== Macaca mulatta V-type proton ATPase catalytic subunit A (ATP6V1A) ==

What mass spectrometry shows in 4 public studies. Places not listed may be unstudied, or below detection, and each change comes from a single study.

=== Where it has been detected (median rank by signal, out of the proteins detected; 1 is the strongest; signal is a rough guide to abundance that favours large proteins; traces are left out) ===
  entorhinal cortex; #69 of 1300 (1 study)
  frontal pole; #170 of 6000 (1 study)
  hypothalamus; #190 of 6100 (1 study)
  supramarginal gyrus; #200 of 6200 (1 study)
  primary visual cortex; #88 of 1200 (1 study)
  hippocampus; #220 of 5800 (1 study)
  dorsolateral prefrontal cortex; #96 of 1100 (1 study)
  superior temporal gyrus; #230 of 6000 (1 study)
  kidney; #310 of 5900 (1 study)
  pituitary gland; #680 of 7200 (1 study)
  adrenal gland; #860 of 7100 (1 study)
  spleen; #870 of 6400 (1 study)
  cecum; #950 of 6500 (1 study)
  lung; #960 of 6200 (1 study)
  pancreas; #1000 of 5300 (1 study)
  thymus; #1200 of 6800 (1 study)
  stomach; #1200 of 6600 (1 study)
  skin of back; #1100 of 5300 (1 study)
  ileocecum; #1300 of 5300 (1 study)
  duodenum; #1400 of 5900 (1 study)
  aortic arch; #1300 of 4800 (1 study)
  fallopian tube; #1600 of 6400 (1 study)
  liver; #1400 of 4900 (1 study)
  carotid artery; #1400 of 4500 (1 study)
  thyroid gland; #1500 of 5000 (1 study)
  femoral vein; #1300 of 3300 (1 study)
  facial skin; #1300 of 3400 (1 study)
  seminal plasma; #1000 of 1600 (1 study)
  ovary; #1900 of 4400 (1 study)
  heart; #1700 of 3300 (1 study)
  uterus; #2200 of 4800 (1 study)

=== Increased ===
  water-insoluble vs water-soluble fraction, young [lens nucleus of female rhesus macaques]: 3.7× (n=4)